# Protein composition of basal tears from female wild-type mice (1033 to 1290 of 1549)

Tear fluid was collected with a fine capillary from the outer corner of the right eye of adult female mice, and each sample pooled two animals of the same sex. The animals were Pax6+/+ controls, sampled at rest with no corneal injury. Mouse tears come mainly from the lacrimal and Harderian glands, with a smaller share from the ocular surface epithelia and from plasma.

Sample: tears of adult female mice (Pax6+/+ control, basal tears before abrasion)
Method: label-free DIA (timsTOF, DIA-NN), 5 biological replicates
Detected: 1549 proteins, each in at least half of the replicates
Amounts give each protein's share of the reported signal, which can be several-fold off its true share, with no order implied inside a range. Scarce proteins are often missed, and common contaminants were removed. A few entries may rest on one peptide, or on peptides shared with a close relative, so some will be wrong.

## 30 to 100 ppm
Alox12 (Polyunsaturated fatty acid lipoxygenase ALOX12)
Ap2s1 (AP-2 complex subunit sigma)
Aprt (Adenine phosphoribosyltransferase)
Btd (Biotinidase)
Cdc37 (Hsp90 co-chaperone Cdc37)
Cops2 (COP9 signalosome complex subunit 2)
Cyp4a12b (Cytochrome P450 4A12B)
F11r (Junctional adhesion molecule A)
Fam83h (Protein FAM83H)
Fgd3 (FYVE, RhoGEF and PH domain-containing protein 3)
Fuca1 (Tissue alpha-L-fucosidase)
Gbp2 (Guanylate-binding protein 2)
Gdpd3 (Lysophospholipase D GDPD3)
Glul (Glutamine synthetase)
Gusb (Beta-glucuronidase)
Hopx (Homeodomain-only protein)
Kif21a (Kinesin-like protein KIF21A)
Lamp1 (Lysosome-associated membrane glycoprotein 1)
Lrba (Lipopolysaccharide-responsive and beige-like anchor protein)
Mapk14 (Mitogen-activated protein kinase 14)
Mat2a (S-adenosylmethionine synthase isoform type-2)
Mup3 (Major urinary protein 3)
Nap1l4 (Nucleosome assembly protein 1-like 4)
Nckap1 (Nck-associated protein 1)
Necap2 (Adaptin ear-binding coat-associated protein 2)
Nmi (N-myc-interactor)
Nsfl1c (NSFL1 cofactor p47)
P01638 (Ig kappa chain V-V region L6)
P01819 (Ig heavy chain V region MOPC 141)
Pepd (Xaa-Pro dipeptidase)
Ppp1r12a (Protein phosphatase 1 regulatory subunit 12A)
Rdx (Radixin)
Sh3gl2 (Endophilin-A1)
Snx1 (Sorting nexin-1)
Sorbs2 (Sorbin and SH3 domain-containing protein 2)
Spr (Sepiapterin reductase)
Stard10 (START domain-containing protein 10)
Taok3 (Serine/threonine-protein kinase TAO3)
Tmed10 (Transmembrane emp24 domain-containing protein 10)
Trim25 (E3 ubiquitin/ISG15 ligase TRIM25)
Ttc38 (Tetratricopeptide repeat protein 38)
Usp4 (Ubiquitin carboxyl-terminal hydrolase 4)
Vars1 (Valine--tRNA ligase)
Wars1 (Tryptophan--tRNA ligase, cytoplasmic)
Ykt6 (Synaptobrevin homolog YKT6)

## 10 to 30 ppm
Abhd14b (Putative protein-lysine deacylase ABHD14B)
Abo (Histo-blood group ABO system transferase)
Acsf2 (Medium-chain acyl-CoA ligase ACSF2, mitochondrial)
Acss2 (Acetyl-coenzyme A synthetase, cytoplasmic)
Actr1b (Beta-centractin)
Adam15 (Disintegrin and metalloproteinase domain-containing protein 15)
Adamts15 (A disintegrin and metalloproteinase with thrombospondin motifs 15)
Add1 (Alpha-adducin)
Adpgk (ADP-dependent glucokinase)
Adrm1 (Proteasomal ubiquitin receptor ADRM1)
Afdn (Afadin)
Ahsa1 (Activator of 90 kDa heat shock protein ATPase homolog 1)
Ak2 (Adenylate kinase 2, mitochondrial)
Aldh16a1 (Aldehyde dehydrogenase family 16 member A1)
Aldh9a1 (4-trimethylaminobutyraldehyde dehydrogenase)
Ap1g1 (AP-1 complex subunit gamma-1)
Ap2b1 (AP-2 complex subunit beta)
Ap2m1 (AP-2 complex subunit mu)
Ap3b1 (AP-3 complex subunit beta-1)
Arf5 (ADP-ribosylation factor 5)
Arf6 (ADP-ribosylation factor 6)
Arhgap27 (Rho GTPase-activating protein 27)
Arsb (Arylsulfatase B)
Atg3 (Ubiquitin-like-conjugating enzyme ATG3)
Atp1b3 (Sodium/potassium-transporting ATPase subunit beta-3)
Atp2b1 (Plasma membrane calcium-transporting ATPase 1)
Atp5mf (ATP synthase F(0) complex subunit f, mitochondrial)
Atp5pb (ATP synthase peripheral stalk subunit b, mitochondrial)
Atp6v1d (V-type proton ATPase subunit D)
Bcap31 (B-cell receptor-associated protein 31)
Bcas1 (Breast carcinoma-amplified sequence 1 homolog)
Bpifa2 (BPI fold-containing family A member 2)
Brox (BRO1 domain-containing protein BROX)
C3 (Complement C3)
Cab39l (Calcium-binding protein 39-like)
Camk1d (Calcium/calmodulin-dependent protein kinase type 1D)
Casp8 (Caspase-8)
Cd14 (Monocyte differentiation antigen CD14)
Cd2ap (CD2-associated protein)
Cdk5 (Cyclin-dependent kinase 5)
Ceacam1 (Cell adhesion molecule CEACAM1)
Cept1 (Choline/ethanolaminephosphotransferase 1)
Cops4 (COP9 signalosome complex subunit 4)
Coro2a (Coronin-2A)
Coro7 (Coronin-7)
Crkl (Crk-like protein)
Cycs (Cytochrome c, somatic)
Cyth3/Cyth2/Cyth1 (Cytohesin-3)
Czib (CXXC motif containing zinc binding protein)
Ddb1 (DNA damage-binding protein 1)
Ddx5 (Probable ATP-dependent RNA helicase DDX5)
Dhrs7 (Dehydrogenase/reductase SDR family member 7)
Dlg1 (Disks large homolog 1)
Dnaja2 (DnaJ homolog subfamily A member 2)
Dnase2 (Deoxyribonuclease-2-alpha)
Dtx3l (E3 ubiquitin-protein ligase DTX3L)
Dync1i2 (Cytoplasmic dynein 1 intermediate chain 2)
Dync1li1 (Cytoplasmic dynein 1 light intermediate chain 1)
Dync1li2 (Cytoplasmic dynein 1 light intermediate chain 2)
Eci1 (Enoyl-CoA delta isomerase 1, mitochondrial)
Eif3i (Eukaryotic translation initiation factor 3 subunit I)
Eif3j1/Eif3j2 (Eukaryotic translation initiation factor 3 subunit J-A)
Eif3l (Eukaryotic translation initiation factor 3 subunit L)
Eif4a2 (Eukaryotic initiation factor 4A-II)
Eif4h (Eukaryotic translation initiation factor 4H)
Endod1 (Endonuclease domain-containing 1 protein)
Enoph1 (Enolase-phosphatase E1)
Epn3 (Epsin-3)
Eprs1 (Bifunctional glutamate/proline--tRNA ligase)
Eps8 (Epidermal growth factor receptor kinase substrate 8)
Exoc2 (Exocyst complex component 2)
FAM120A (Constitutive coactivator of PPAR-gamma-like protein 1)
Fam3a (Protein FAM3A)
Fgl2 (Fibroleukin)
Frk (Tyrosine-protein kinase FRK)
Fxyd3 (FXYD domain-containing ion transport regulator 3)
Gak (Cyclin-G-associated kinase)
Galns (N-acetylgalactosamine-6-sulfatase)
Get3 (ATPase GET3)
Glud1 (Glutamate dehydrogenase 1, mitochondrial)
Gpd2 (Glycerol-3-phosphate dehydrogenase, mitochondrial)
Gphn (Gephyrin)
Gprc5a (Retinoic acid-induced protein 3)
Gpt (Alanine aminotransferase 1)
Gstt2 (Glutathione S-transferase theta-2)
H2-L (H-2 class I histocompatibility antigen, L-D alpha chain)
H2-Q10 (H-2 class I histocompatibility antigen, Q10 alpha chain)
Hadh (Hydroxyacyl-coenzyme A dehydrogenase, mitochondrial)
Hp1bp3 (Heterochromatin protein 1-binding protein 3)
Iars1 (Isoleucine--tRNA ligase, cytoplasmic)
Idh2 (Isocitrate dehydrogenase [NADP], mitochondrial)
Ifih1 (Interferon-induced helicase C domain-containing protein 1)
Ifit1 (Antiviral innate immune response effector IFIT1)
Igf2r (Cation-independent mannose-6-phosphate receptor)
Il18 (Interleukin-18)
Il1rn (Interleukin-1 receptor antagonist protein)
Impdh2 (Inosine-5'-monophosphate dehydrogenase 2)
Isoc1 (Isochorismatase domain-containing protein 1)
Itgam (Integrin alpha-M)
Klhl21 (Kelch-like protein 21)
Klk14 (Kallikrein-14)
Kpna3 (Importin subunit alpha-4)
Kyat1 (Kynurenine--oxoglutarate transaminase 1)
Lad1 (Ladinin-1)
Lars1 (Leucine--tRNA ligase, cytoplasmic)
Lbp (Lipopolysaccharide-binding protein)
Lgals3bp (Galectin-3-binding protein)
Lgalsl (Galectin-related protein)
Lpcat4 (Lysophospholipid acyltransferase LPCAT4)
Lpin2 (Phosphatidate phosphatase LPIN2)
Lrrfip1 (Leucine-rich repeat flightless-interacting protein 1)
Mab21l1/Mab21l2 (Putative nucleotidyltransferase MAB21L1)
Man2a2 (Alpha-mannosidase 2x)
Mcts1 (Malignant T-cell-amplified sequence 1)
Mindy3 (Ubiquitin carboxyl-terminal hydrolase MINDY-3)
Mob1b/Mob1a (MOB kinase activator 1B)
Mtpn (Myotrophin)
Myg1 (MYG1 exonuclease)
Myo1c (Unconventional myosin-Ic)
Myo1e (Unconventional myosin-Ie)
Naxd (ATP-dependent (S)-NAD(P)H-hydrate dehydratase)
Ncstn (Nicastrin)
Ndufa4 (Cytochrome c oxidase subunit NDUFA4)
Niban1 (Protein Niban 1)
Nit2 (Omega-amidase NIT2)
Npl (N-acetylneuraminate lyase)
Nptn (Neuroplastin)
Nqo2 (Ribosyldihydronicotinamide dehydrogenase [quinone])
Nt5c (5'(3')-deoxyribonucleotidase, cytosolic type)
Nudt4 (Diphosphoinositol polyphosphate phosphohydrolase 2)
Nudt5 (ADP-sugar pyrophosphatase)
Olfm4 (Olfactomedin-4)
Oxsr1 (Serine/threonine-protein kinase OSR1)
P01674 (Ig kappa chain V-III region PC 2154)
P3h4 (Endoplasmic reticulum protein SC65)
Pacsin2 (Protein kinase C and casein kinase substrate in neurons protein 2)
Pak1 (Serine/threonine-protein kinase PAK 1)
Pard6b (Partitioning defective 6 homolog beta)
Parp9 (Protein mono-ADP-ribosyltransferase PARP9)
Pdha1 (Pyruvate dehydrogenase E1 component subunit alpha, somatic form, mitochondrial)
Pdhb (Pyruvate dehydrogenase E1 component subunit beta, mitochondrial)
Pfdn1 (Prefoldin subunit 1)
Pgm1 (Phosphoglucomutase-1)
Plp2 (Proteolipid protein 2)
Ppcs (Phosphopantothenate--cysteine ligase)
Ppfibp2 (Liprin-beta-2)
Ppil1 (Peptidyl-prolyl cis-trans isomerase-like 1)
Prkag1 (5'-AMP-activated protein kinase subunit gamma-1)
Prkcd (Protein kinase C delta type)
Prmt1 (Protein arginine N-methyltransferase 1)
Prps1 (Ribose-phosphate pyrophosphokinase 1)
Prune1 (Exopolyphosphatase PRUNE1)
Psmb10 (Proteasome subunit beta type-10)
Ptpn6 (Tyrosine-protein phosphatase non-receptor type 6)
Q91V76 (Ester hydrolase C11orf54 homolog)
Qdpr (Dihydropteridine reductase)
Qsox2 (Sulfhydryl oxidase 2)
Rab27a (Ras-related protein Rab-27A)
Rab5a (Ras-related protein Rab-5A)
Rheb (GTP-binding protein Rheb)
Rigi (Antiviral innate immune response receptor RIG-I)
Rpia (Ribose-5-phosphate isomerase)
Rpl10 (Large ribosomal subunit protein uL16)
Rpl23 (Large ribosomal subunit protein uL14)
Rpl29 (Large ribosomal subunit protein eL29)
Rpl32 (Large ribosomal subunit protein eL32)
Rpn1 (Dolichyl-diphosphooligosaccharide--protein glycosyltransferase subunit 1)
Rpn2 (Dolichyl-diphosphooligosaccharide--protein glycosyltransferase subunit 2)
Rps17 (Small ribosomal subunit protein eS17)
Rtn3 (Reticulon-3)
Ruvbl1 (RuvB-like 1)
Sacm1l (Phosphatidylinositol-3-phosphatase SAC1)
Sarg (Specifically androgen-regulated gene protein)
Sec31a (Protein transport protein Sec31A)
Septin5 (Septin-5)
Septin7 (Septin-7)
Sh3glb1 (Endophilin-B1)
Sh3glb2 (Endophilin-B2)
Skp1 (S-phase kinase-associated protein 1)
Slc25a1 (Tricarboxylate transport protein, mitochondrial)
Slc44a4 (Choline transporter-like protein 4)
Snap29 (Synaptosomal-associated protein 29)
Snrpd3 (Small nuclear ribonucleoprotein Sm D3)
Snrpe (Small nuclear ribonucleoprotein E)
Sod2 (Superoxide dismutase [Mn], mitochondrial)
Spcs2 (Signal peptidase complex subunit 2)
Ssr1 (Translocon-associated protein subunit alpha)
Ssr4 (Translocon-associated protein subunit delta)
Stat3 (Signal transducer and activator of transcription 3)
Strn (Striatin)
Stxbp5 (Syntaxin-binding protein 5)
Syngr2 (Synaptogyrin-2)
Tardbp (TAR DNA-binding protein 43)
Tbcb (Tubulin-folding cofactor B)
Thop1 (Thimet oligopeptidase)
Tjp3 (Tight junction protein ZO-3)
Tln1 (Talin-1)
Tm9sf2 (Transmembrane 9 superfamily member 2)
Tmed9 (Transmembrane emp24 domain-containing protein 9)
Tmprss11b (Transmembrane protease serine 11B-like protein)
Trip10 (Cdc42-interacting protein 4)
Tsg101 (Tumor susceptibility gene 101 protein)
Txnl1 (Thioredoxin-like protein 1)
Ube2k (Ubiquitin-conjugating enzyme E2 K)
Ubfd1 (Ubiquitin domain-containing protein UBFD1)
Ubr4 (E3 ubiquitin-protein ligase UBR4)
Ufc1 (Ubiquitin-fold modifier-conjugating enzyme 1)
Ugt1a6 (UDP-glucuronosyltransferase 1A6)
Uqcrc1 (Cytochrome b-c1 complex subunit 1, mitochondrial)
Usp9x (Ubiquitin carboxyl-terminal hydrolase 9X)
Vamp3 (Vesicle-associated membrane protein 3)
Vim (Vimentin)
Vta1 (Vacuolar protein sorting-associated protein VTA1 homolog)